== Escherichia coli K-12 proteins in the SDS extract compared with the Tris-soluble extract (1 to 170 of 510) ==

In this sequential fractionation of E. coli K-12 MG1655 grown in LB to early stationary phase, the final SDS extract, taken after Tris buffer and Triton X-100, is compared with the first Tris-soluble extract. SDS dissolves the envelope material left behind by the milder treatments, especially outer membrane and peptidoglycan-linked proteins.

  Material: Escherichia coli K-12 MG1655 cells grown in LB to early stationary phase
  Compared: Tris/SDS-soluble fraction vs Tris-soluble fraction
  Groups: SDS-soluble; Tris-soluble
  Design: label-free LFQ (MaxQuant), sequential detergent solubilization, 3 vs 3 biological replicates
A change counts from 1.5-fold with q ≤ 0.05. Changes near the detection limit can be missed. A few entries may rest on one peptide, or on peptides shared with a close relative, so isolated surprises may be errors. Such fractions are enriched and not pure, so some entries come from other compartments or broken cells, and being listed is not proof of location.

Of 576 proteins tested, 402 were higher and 108 lower in “SDS-soluble” than in “Tris-soluble”.

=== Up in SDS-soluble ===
  ftsH — 1600×
  bamA — 880×
  hemX — 780×
  cydA — 740×
  narG — 590×
  hflK — 470×
  ompA — 400×
  ptsG — 250×
  secD — 210×
  mtlA — 190×
  ndh — 140×
  ppiD — 96×
  dcrB — 92×
  nagE — 83×
  dps — 68×
  atpF — 67×
  treB — 63×
  atpG — 60×
  slp — 57×
  damX — 55×
  wbbI — 49×
  oppF — 46×
  atpH — 44×
  gatC — 43×
  acrA — 35×
  ompC — 32×
  ibpB — 27×
  sdhB — 22×
  ffh — 22×
  nuoC — 21×
  ynfF — 20×
  elaB — 19×
  nuoB — 18×
  manX — 16×
  sdhA — 16×
  hybC — 15×
  dmsA — 15×
  hrpA — 14×
  atpD — 14×
  lptB — 13×
  dnaJ — 12×
  dacC — 12×
  mreB — 11×
  dmsB — 10×
  mdtE — 9.8×
  malT — 9.2×
  glpC — 8.7×
  atpA — 8.4×
  yhhA — 7.3×
  recA — 7.1×
  dacA — 7.1×
  rplN — 7×
  secA — 6.4×
  degP — 6.2×
  rplE — 5.6×
  ydgA — 5.4×
  rne — 5.4×

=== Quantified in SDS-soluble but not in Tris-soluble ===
  pal — 3/3 replicates
  ybjP — 3/3 replicates
  glgB — 3/3 replicates
  yajC — 3/3 replicates
  hflC — 3/3 replicates
  tolC — 3/3 replicates
  lptD — 3/3 replicates
  pntA — 3/3 replicates
  ompW — 3/3 replicates
  btsT — 3/3 replicates
  acrB — 3/3 replicates
  wzzB — 3/3 replicates
  glgA — 3/3 replicates
  gadC — 3/3 replicates
  plsB — 3/3 replicates
  fecA — 3/3 replicates
  fhuA — 3/3 replicates
  zapG — 3/3 replicates
  mlaA — 3/3 replicates
  pntB — 3/3 replicates
  bamD — 3/3 replicates
  tnaB — 3/3 replicates
  bamC — 3/3 replicates
  btuB — 3/3 replicates
  slyB — 3/3 replicates
  ompT — 3/3 replicates
  msbA — 3/3 replicates
  hemY — 3/3 replicates
  cydB — 3/3 replicates
  sohB — 3/3 replicates
  secY — 3/3 replicates
  cyoB — 3/3 replicates
  glpF — 3/3 replicates
  yidC — 3/3 replicates
  lpp — 3/3 replicates
  lptE — 3/3 replicates
  wbbK — 3/3 replicates
  mrcB — 3/3 replicates
  ynfB — 3/3 replicates
  srlE — 3/3 replicates
  cyoA — 3/3 replicates
  glpT — 3/3 replicates
  fabZ — 3/3 replicates
  hybA — 3/3 replicates
  yibN — 3/3 replicates
  emrA — 3/3 replicates
  mdtF — 3/3 replicates
  yqjE — 3/3 replicates
  ygaM — 3/3 replicates
  cstA — 3/3 replicates
  qmcA — 3/3 replicates
  ftsN — 3/3 replicates
  yedD — 3/3 replicates
  narH — 3/3 replicates
  yfdH — 3/3 replicates
  dcuB — 3/3 replicates
  mdoH — 3/3 replicates

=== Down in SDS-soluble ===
  pgk — 190×
  katG — 140×
  aldA — 94×
  purA — 86×
  grcA — 68×
  acnB — 67×
  pta — 61×
  htpG — 61×
  aceA — 57×
  typA — 38×
  pheS — 38×
  guaA — 34×
  pykA — 24×
  hldD — 22×
  ptsI — 22×
  gadA — 21×
  rplR — 20×
  tnaA — 19×
  acnA — 17×
  fusA — 17×
  hns — 15×
  pflB — 15×
  ychF — 15×
  fbp — 14×
  rplI — 13×
  pyrG — 13×
  thrS — 13×
  tdcE — 12×
  fabG — 11×
  murA — 9.8×
  dnaK — 9.6×
  ispG — 9.4×
  ettA — 8.8×
  ybeL — 8.6×
  arcA — 8.6×
  aspA — 8.5×
  clpB — 8.1×
  yeaG — 7.9×
  ihfB — 7×
  asnA — 7×
  glf — 7×
  tig — 6.3×
  hslO — 5.2×
  hemL — 5.1×
  eno — 4.9×
  nusA — 4.8×
  hupA — 4.7×
  metK — 4.6×
  hyaB — 4.3×
  rplC — 4.1×
  rapA — 4×
  fruB — 3.9×
  malM — 3.9×
  rplA — 3.9×
  nusG — 3.8×
  guaB — 3.8×

Outer membrane and envelope proteins are strongly higher in the SDS extract or detected only there, including OmpA, OmpC, OmpW, Pal, TolC, LptD, BamA and Slp. Inner membrane proteins such as FtsH, HflK, HflC and SecD are also enriched, showing that SDS also recovers membrane material the Triton X-100 step did not remove. Cytoplasmic enzymes such as phosphoglycerate kinase, catalase-peroxidase, HtpG and tRNA ligases are lower.